## Microtubule-associated protein TORTIFOLIA1 (TOR1) in Arabidopsis thaliana

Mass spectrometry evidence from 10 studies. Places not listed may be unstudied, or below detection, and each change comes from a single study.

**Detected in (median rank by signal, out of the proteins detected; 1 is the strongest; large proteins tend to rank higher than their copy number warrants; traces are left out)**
seedling	no. 2000 of 5400 (4 studies, 1500 to 4300)
whole plant	no. 4200 of 10000 (1 study)

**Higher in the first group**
Arabidopsis thaliana plants; nitrogen starvation vs control with nitrogen, in atg7 knockout: 3× (n=4)

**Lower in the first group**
whole seedlings of Arabidopsis thaliana Col-0 grown 3 days in the dark; 24 h white light vs 0 h (etiolated): 1.7× (n=3)
whole seedlings of Arabidopsis thaliana Col-0 grown 3 days in the dark; 48 h white light vs 0 h (etiolated): 5.7× (n=3)
whole seedlings of Arabidopsis thaliana Col-0 grown 3 days in the dark; 72 h white light vs 0 h (etiolated): 1.9× (n=3)
whole seedlings of Arabidopsis thaliana Col-0 grown 3 days in the dark; 96 h white light vs 0 h (etiolated): 1.8× (n=3)
Arabidopsis thaliana plants; carbon starvation vs control with carbon, in atg5 knockout: 12× (n=4)
Arabidopsis thaliana plants; carbon starvation vs control with carbon, in atg7 knockout: 8.2× (n=4)

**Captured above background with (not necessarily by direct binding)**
anti-GFP pull-downs from Arabidopsis thaliana seedlings; GFP-AGO1 pull-down vs Col-0 (no GFP) control pull-down, both after 1 h at 37°C: quantified only in GFP-AGO1 bait (n=4)
streptavidin pull-downs from biotin-treated rhm1-1 mutant seedlings expressing TurboID-YFP-LTI6b vs streptavidin pull-downs from biotin-treated rhm1-1 mutant seedlings without TurboID construct; TurboID-YFP-LTI6b pull-down vs untagged rhm1-1 background: quantified only in LTI6b in rhm1-1 (n=3)

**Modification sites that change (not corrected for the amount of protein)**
K677 ubiquitination (K-ε-GG) (Q9T041): 10-day-old Arabidopsis thaliana seedlings; dexamethasone (10 µM, 6 h, VND7 induction) vs mock, in VND7-VP16-GR line: 1.8× lower (n=4)